**Cardiac-enriched FHL2-interacting protein (CEFIP) in Homo sapiens**

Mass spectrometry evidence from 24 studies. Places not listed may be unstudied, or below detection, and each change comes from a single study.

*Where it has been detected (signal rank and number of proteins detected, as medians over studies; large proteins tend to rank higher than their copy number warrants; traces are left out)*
skeletal muscle; #1000 of 4200 (3 studies, 830 to 3000)
soleus muscle; #1300 of 4700 (2 studies, 930 to 1700)
heart left ventricle; #2400 of 6800 (2 studies, 1800 to 2900)
skeletal muscle fibers; #1600 of 2800 (2 studies, 1300 to 1800)
TT cells; #3200 of 8100 (1 study)
left ventricle; #2800 of 5600 (4 studies, 1500 to 3600)
interventricular septum; #3200 of 5400 (1 study)
left atrium; #3200 of 5300 (1 study)
iPSC-derived cardiomyocytes; #3400 of 6000 (1 study)
right atrium; #3200 of 5200 (2 studies, 2900 to 3500)
cardiac organoids; #4600 of 6600 (1 study)
PANC-1 cells; #5500 of 7800 (1 study)

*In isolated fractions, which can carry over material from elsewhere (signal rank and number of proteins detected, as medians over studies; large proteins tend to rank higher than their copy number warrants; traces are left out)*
MDA-MB-231 cells, mitochondria; #160 of 2100 (1 study)
MCF-12F cells, mitochondria; #180 of 2100 (1 study)
T47D cells, mitochondria; #220 of 2100 (1 study)

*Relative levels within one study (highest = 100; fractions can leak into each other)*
TT cells 100, SU.86.86 cells 1

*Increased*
human OCI-Ly8 diffuse large B cell lymphoma cells | DOT1L inhibitor plus EZH2 inhibitor vs DMSO | 1.8-fold (n=4)

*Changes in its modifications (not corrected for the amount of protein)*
K504 ubiquitylation (GlyGly on lysine) (Q711Q0): left atrial appendage tissue of patients undergoing cardiac valve surgery | atrial fibrillation vs sinus rhythm | 1.6-fold higher (n=3)
S116 phosphorylation (Q711Q0): human cardiac organoids derived from pluripotent stem cells in culture | mavacamten vs DMSO control | quantified only in Mavacamten (n=4)
S512 phosphorylation (Q711Q0): human BL-2 Burkitt lymphoma cells | 30 min anti-IgM stimulation vs unstimulated, both with DMSO solvent | 1.8-fold higher (n=2)
S816 phosphorylation (Q711Q0): human BL-2 Burkitt lymphoma cells | 30 min anti-IgM stimulation vs unstimulated, both with DMSO solvent | 1.4-fold higher (n=2)